Ap2a1 – AP-2 complex subunit alpha-1, Mus musculus (entries 1 to 235 of 470)

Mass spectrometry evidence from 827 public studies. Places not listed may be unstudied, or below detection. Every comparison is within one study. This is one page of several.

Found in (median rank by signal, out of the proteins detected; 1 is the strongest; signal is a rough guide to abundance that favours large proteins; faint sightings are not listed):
* medial prefrontal cortex [rank 46 of 2400 (1 study)]
* prefrontal cortex [rank 73 of 5600 (4 studies, 42 to 110)]
* thalamus [rank 70 of 5200 (2 studies, 50 to 91)]
* ventral tegmental area [rank 65 of 3200 (1 study)]
* hippocampal graft (Homo sapiens with Mus musculus) [rank 130 of 7600 (1 study)]
* cerebral cortex [rank 110 of 4400 (16 studies, middle half 81 to 220)]
* liver endothelial cells [rank 110 of 4100 (1 study)]
* corpus callosum [rank 130 of 5100 (2 studies, 77 to 190)]
* brain [rank 120 of 4300 (47 studies, middle half 79 to 200)]
* reticulocytes [rank 85 of 2000 (1 study)]
* bone marrow-derived macrophages (Mus musculus with Mycobacterium avium) [rank 89 of 2100 (1 study)]
* hippocampus [rank 120 of 4100 (48 studies, middle half 84 to 220)]
* striatum [rank 140 of 4700 (11 studies, middle half 110 to 240)]
* glomeruli [rank 240 of 9700 (1 study)]
* forebrain [rank 160 of 4700 (2 studies, 140 to 190)]
* hypothalamus [rank 150 of 3600 (8 studies, middle half 94 to 170)]
* caudate putamen [rank 95 of 1500 (1 study)]
* midbrain [rank 180 of 5100 (1 study)]
* cultured hippocampal neurons [rank 170 of 4400 (1 study)]
* nucleus accumbens [rank 100 of 1700 (4 studies, 68 to 120)]
* cortex [rank 130 of 2500 (5 studies, 34 to 310)]
* medial forebrain bundle [rank 100 of 1500 (1 study)]
* MIN6 cells [rank 200 of 5600 (2 studies, 28 to 380)]
* cortico-hippocampal neurons [rank 170 of 3800 (1 study)]
* mixed forebrain culture [rank 160 of 3300 (1 study)]
* liver sinusoidal endothelial cells [rank 230 of 6500 (1 study)]
* dentate gyrus [rank 200 of 4700 (1 study)]
* ventral mesencephalon [rank 120 of 1500 (1 study)]
* B16 cells [rank 220 of 5600 (1 study)]
* lens fiber cells [rank 160 of 2300 (1 study)]
* hippocampal slice culture [rank 150 of 1800 (1 study)]
* brainstem [rank 270 of 5000 (2 studies, 53 to 500)]
* cortical neurons [rank 280 of 4900 (9 studies, middle half 260 to 510)]
* podocytes [rank 290 of 5500 (2 studies, 270 to 320)]
* LLC cells [rank 310 of 5500 (1 study)]
* motor cortex [rank 190 of 2100 (1 study)]
* spinal cord [rank 260 of 3300 (6 studies, 140 to 470)]
* neural retina [rank 360 of 6200 (2 studies, 210 to 520)]
* primary neurons [rank 330 of 5000 (2 studies, 190 to 470)]
* lung fibroblasts [rank 400 of 7100 (1 study)]
* suprachiasmatic nucleus [rank 180 of 1500 (1 study)]
* bEnd.3 cells [rank 350 of 5300 (2 studies, 340 to 360)]
* spinal cord neural stem cells [rank 360 of 5400 (1 study)]
* hippocampal neurons [rank 450 of 8000 (1 study)]
* olfactory bulb [rank 300 of 3600 (3 studies, 230 to 380)]
* frontal cortex [rank 330 of 4200 (3 studies, 250 to 610)]
* neocortex [rank 380 of 5100 (1 study)]
* kidney glomerulus [rank 520 of 8800 (1 study)]
* forebrain excitatory neurons [rank 380 of 4700 (1 study)]
* NCU10K cells [rank 340 of 3600 (1 study)]
* spinal cord stem cell cultures [rank 400 of 4900 (1 study)]
* thoracic aorta [rank 510 of 7900 (1 study)]
* B16-F10 cells [rank 510 of 7400 (1 study)]
* glomerular endothelial cells [rank 380 of 4000 (1 study)]
* spermatocytes [rank 500 of 7000 (1 study)]
* alveolar type 2 cells [rank 380 of 3700 (1 study)]
* ML-1 cells [rank 520 of 7000 (1 study)]
* cortical neurons (Mus musculus with West Nile virus) [rank 440 of 4800 (1 study)]
* hippocampal CA pyramidal cell layer [rank 390 of 3800 (1 study)]
* muscle satellite cells [rank 330 of 2700 (1 study)]
* embryo head [rank 560 of 7400 (1 study)]
* mesangial cells [rank 380 of 3500 (1 study)]
* cerebral microvessels [rank 310 of 2300 (1 study)]
* lung [rank 490 of 5700 (19 studies, middle half 350 to 1000)]
* activated CD4+ T cells [rank 450 of 4600 (2 studies, 370 to 520)]
* testis [rank 490 of 5200 (9 studies, middle half 450 to 880)]
* fibroblasts [rank 550 of 6400 (2 studies, 210 to 900)]
* somites [rank 600 of 7500 (1 study)]
* cardiac outflow tract [rank 560 of 6200 (1 study)]
* cerebellum [rank 430 of 3500 (12 studies, middle half 350 to 510)]
* dentate gyrus granule cell layer [rank 440 of 3700 (1 study)]
* aortic root [rank 360 of 2400 (1 study)]
* anterior presomitic mesoderm [rank 640 of 7500 (1 study)]
* lung tumor [rank 540 of 5000 (2 studies, 180 to 900)]
* astrocytes [rank 630 of 6800 (2 studies, 170 to 1100)]
* N9 microglia [rank 630 of 6300 (1 study)]
* Th2 cells [rank 680 of 7200 (2 studies, 510 to 850)]
* nucleus pulposus [rank 540 of 4300 (1 study)]
* gastric epithelial cells [rank 550 of 4400 (1 study)]
* head [rank 640 of 5800 (1 study)]
* retina [rank 470 of 3000 (16 studies, middle half 290 to 610)]
* gastruloids [rank 610 of 5000 (1 study)]
* C2C12 cells [rank 680 of 6100 (2 studies, 660 to 700)]
* hepatoma cells [rank 810 of 8600 (1 study)]
* spleen B cells [rank 680 of 5900 (2 studies, 670 to 680)]
* preosteoclasts [rank 660 of 5600 (1 study)]
* large intestine [rank 760 of 7300 (1 study)]
* cortical cultures [rank 580 of 4200 (1 study)]
* posterior presomitic mesoderm [rank 770 of 7400 (1 study)]
* cortical astrocytes [rank 570 of 3900 (2 studies, 370 to 770)]
* B cells [rank 720 of 6000 (3 studies, 510 to 1200)]
* spermatogonia [rank 720 of 5900 (2 studies, 620 to 820)]
* embryo [rank 690 of 5400 (2 studies, 580 to 800)]
* hepatocytes [rank 660 of 4900 (4 studies, 200 to 1600)]
* lens [rank 540 of 3100 (2 studies, 310 to 760)]
* NSC-34 cells [rank 780 of 6300 (1 study)]
* brain endothelial cells [rank 600 of 3700 (6 studies, 160 to 1000)]
* diaphragm [rank 780 of 6100 (1 study)]
* embryonic cerebral cortex [rank 790 of 6200 (2 studies, 620 to 960)]
* cortical cultures (Mus musculus with Human alphaherpesvirus 1) [rank 640 of 4100 (1 study)]
* colon epithelium (Mus musculus with Citrobacter rodentium) [rank 800 of 6300 (1 study)]
* activated B cells [rank 910 of 7800 (2 studies, 600 to 1200)]
* colon epithelial cells [rank 710 of 4700 (5 studies, 650 to 1200)]
* cytotoxic T cells [rank 850 of 6600 (5 studies, 780 to 1000)]
* colon (Mus musculus with Citrobacter rodentium) [rank 730 of 4700 (1 study)]
* dendritic cells [rank 250 of 560 (1 study)]
* Neuro-2a cells [rank 900 of 6900 (3 studies, 700 to 1500)]
* cultured microglia [rank 910 of 7000 (1 study)]
* bone marrow [rank 740 of 4400 (4 studies, 350 to 1100)]
* alveolar macrophages [rank 700 of 4000 (1 study)]
* gonadal adipose tissue [rank 890 of 6400 (1 study)]
* subcutaneous white adipose tissue [rank 860 of 5900 (2 studies, 810 to 900)]
* aortic arch [rank 490 of 1900 (2 studies, 300 to 680)]
* blood progenitor cells [rank 1000 of 8300 (1 study)]
* bone marrow-derived macrophages [rank 740 of 4300 (12 studies, middle half 540 to 1100)]
* lymph node fibroblastic reticular cells [rank 600 of 2800 (1 study)]
* sciatic nerve [rank 660 of 3300 (3 studies, 400 to 980)]
* IMG microglial cells [rank 1000 of 7700 (2 studies, 930 to 1100)]
* calvarial osteoblasts [rank 790 of 4800 (1 study)]
* T cells [rank 900 of 6100 (3 studies, 530 to 930)]
* activated splenocytes [rank 830 of 5000 (1 study)]
* spleen [rank 950 of 6600 (11 studies, middle half 830 to 1100)]
* brain interstitial fluid [rank 260 of 510 (1 study)]
* KPK cells [rank 710 of 3700 (1 study)]
* round spermatids [rank 930 of 6100 (2 studies, 680 to 1200)]
* LM3 cells [rank 920 of 5800 (1 study)]
* microglia [rank 930 of 6000 (9 studies, middle half 490 to 1200)]
* lung adenocarcinoma cells [rank 900 of 5500 (1 study)]
* lymph node T cells [rank 1000 of 7000 (1 study)]
* T-cell blasts [rank 790 of 4100 (1 study)]
* mini-oocytes [rank 960 of 6000 (1 study)]
* full-grown oocytes [rank 760 of 3800 (2 studies, 530 to 990)]
* inhibitory forebrain neurons [rank 760 of 3800 (1 study)]
* E0771 cells [rank 970 of 6000 (1 study)]
* neuroblastoma tumor [rank 1100 of 8200 (2 studies, 870 to 1400)]
* Purkinje cells [rank 650 of 2600 (1 study)]
* spinal cord macrophages [rank 1200 of 8400 (1 study)]
* subcutaneous adipose tissue [rank 1000 of 6200 (2 studies, 770 to 1200)]
* NIH-3T3 cells [rank 870 of 4600 (8 studies, middle half 830 to 1200)]
* induced regulatory T cells [rank 800 of 3800 (1 study)]
* muscle stem cells [rank 990 of 5900 (2 studies, 510 to 1500)]
* forepaw [rank 770 of 3500 (1 study)]
* dorsal root ganglion macrophages [rank 570 of 1900 (1 study)]
* aorta [rank 800 of 3600 (5 studies, 580 to 1400)]
* MII oocytes [rank 960 of 5200 (3 studies, 960 to 1300)]
* jejunum [rank 990 of 5400 (3 studies, 780 to 1400)]
* circle of Willis [rank 850 of 4000 (1 study)]
* KP-1 cells [rank 820 of 3600 (1 study)]
* pancreatic cancer cells [rank 1100 of 7100 (1 study)]
* thymus [rank 1200 of 7800 (3 studies, 1100 to 1300)]
* right atrium [rank 1000 of 5500 (2 studies, 820 to 1200)]
* glomerulus [rank 890 of 4200 (5 studies, 580 to 1200)]
* Hoxb8-derived macrophages [rank 990 of 5100 (2 studies, 710 to 1300)]
* bone marrow pro/pre-B cells [rank 890 of 4200 (1 study)]
* embryonic fibroblasts [rank 980 of 5000 (23 studies, middle half 720 to 1400)]
* neural progenitor cells [rank 940 of 4600 (2 studies, 550 to 1300)]
* peritoneal mast cells [rank 950 of 4700 (1 study)]
* ileum [rank 1100 of 6100 (1 study)]
* quadriceps muscle [rank 780 of 3100 (3 studies, 560 to 870)]
* tenocytes [rank 1100 of 6200 (1 study)]
* proximal colon [rank 1100 of 5900 (1 study)]
* ear dermis [rank 630 of 2000 (1 study)]
* back skin [rank 860 of 3600 (1 study)]
* Ba/F3 cells [rank 1000 of 4900 (3 studies, 880 to 1100)]
* primary myoblasts [rank 1000 of 5000 (2 studies, 770 to 1300)]
* pancreatic epithelial cells [rank 1100 of 5400 (1 study)]
* distal colon [rank 1100 of 6000 (1 study)]
* left atrium [rank 1000 of 5300 (2 studies, 870 to 1200)]
* iKras PDAC cells [rank 1000 of 5100 (1 study)]
* embryonic stem cells [rank 1000 of 4900 (26 studies, middle half 730 to 1700)]
* CD4+ T cells [rank 1300 of 7100 (7 studies, 590 to 2400)]
* skin fibroblasts [rank 1100 of 5400 (1 study)]
* macrophages [rank 1100 of 5500 (2 studies, 810 to 1400)]
* type II pneumocytes [rank 600 of 1600 (1 study)]
* reprogrammed hepatocytes [rank 930 of 3800 (1 study)]
* small intestine [rank 1200 of 6000 (2 studies, 930 to 1400)]
* stomach [rank 1300 of 7700 (3 studies, 620 to 1500)]
* pancreatic islets [rank 1200 of 5900 (5 studies, 310 to 1700)]
* pericytes [rank 1100 of 5000 (1 study)]
* cortical thymic epithelial cells [rank 850 of 2900 (1 study)]
* sublingual gland [rank 980 of 3900 (1 study)]
* BV-2 cells [rank 1200 of 6000 (5 studies, 280 to 2800)]
* back skin dermis [rank 690 of 1900 (1 study)]
* CD8+ T cells [rank 1300 of 6500 (14 studies, middle half 930 to 1600)]
* neural stem cells [rank 980 of 3600 (4 studies, 480 to 1700)]
* retinal progenitor cells [rank 1100 of 4700 (1 study)]
* activated T cells [rank 790 of 2300 (1 study)]
* blood myeloid cells [rank 1300 of 6000 (1 study)]
* bone marrow inflammatory monocytes [rank 1400 of 6700 (1 study)]
* RIL-175 cells [rank 730 of 1900 (1 study)]
* C2C12 myotubes [rank 1000 of 3700 (4 studies, 380 to 1600)]
* peripheral nerve [rank 910 of 2900 (1 study)]
* oocytes [rank 1000 of 3600 (5 studies, 920 to 1600)]
* kidney medullary cells [rank 1100 of 4200 (1 study)]
* cardiomyocytes [rank 1100 of 3900 (2 studies, 880 to 1200)]
* immortalized macrophages [rank 1000 of 3400 (2 studies, 830 to 1200)]
* bone marrow-derived dendritic cells (Mus musculus with Murine coronavirus) [rank 860 of 2600 (1 study)]
* ovary [rank 1400 of 6900 (2 studies, 940 to 1900)]
* visceral adipose tissue [rank 1400 of 6300 (2 studies, 830 to 1900)]
* pancreas [rank 1400 of 7000 (3 studies, 1100 to 2000)]
* kidney [rank 1300 of 5200 (23 studies, middle half 1000 to 1600)]
* RAW264.7 cells [rank 1200 of 4900 (5 studies, 800 to 2100)]
* tail tendon [rank 850 of 2300 (1 study)]
* RAW264.7 cells (Mus musculus with Streptococcus suis) [rank 940 of 2800 (1 study)]
* Y1 cells [rank 1000 of 3400 (1 study)]
* lung neutrophils [rank 1100 of 4000 (2 studies, 1100 to 1200)]
* tibialis anterior muscle [rank 980 of 3000 (1 study)]
* naive CD8+ T cells [rank 1200 of 4700 (2 studies, 1000 to 1400)]
* natural killer cells [rank 1200 of 4600 (2 studies, 1000 to 1400)]
* brown adipose tissue [rank 1200 of 4300 (7 studies, 520 to 2000)]
* late 2-cell embryo [rank 1300 of 5200 (2 studies, 1200 to 1500)]
* late 1-cell embryo [rank 1300 of 5200 (2 studies, 1200 to 1500)]
* submandibular gland [rank 1200 of 3900 (1 study)]
* liver [rank 1300 of 4800 (76 studies, middle half 950 to 1600)]
* small cell lung cancer cells [rank 1400 of 5700 (1 study)]
* sperm [rank 1200 of 4200 (3 studies, 1200 to 1500)]
* peritoneal macrophages [rank 1500 of 6800 (1 study)]
* pulmonary artery smooth muscle cells [rank 890 of 2200 (1 study)]
* middle cerebral artery [rank 620 of 1100 (1 study)]
* preCFU-E bone marrow progenitors [rank 1300 of 4400 (1 study)]
* MEF cells [rank 1400 of 5100 (1 study)]
* preMegE bone marrow progenitors [rank 1200 of 4200 (1 study)]
* peritoneal exudate cells [rank 1300 of 4700 (1 study)]
* pancreatic cancer organoids [rank 1400 of 5100 (1 study)]
* granulosa cells [rank 1100 of 3200 (1 study)]
* intestinal epithelial cells [rank 1700 of 7300 (1 study)]
* J774A.1 cells [rank 1500 of 5900 (1 study)]
* AML cells [rank 1500 of 5600 (1 study)]
* heart left ventricle [rank 1300 of 4200 (5 studies, 320 to 1800)]
* 3T3-L1 adipocytes [rank 1100 of 3000 (1 study)]
* gonadal white adipocytes [rank 1700 of 7600 (1 study)]
* rod photoreceptors [rank 640 of 1100 (1 study)]
* colon [rank 1200 of 3700 (10 studies, middle half 800 to 1500)]
* cortical GFP-negative cells [rank 1300 of 3900 (2 studies, 1200 to 1300)]
* 8-cell embryo [rank 1200 of 3900 (2 studies, 1000 to 1400)]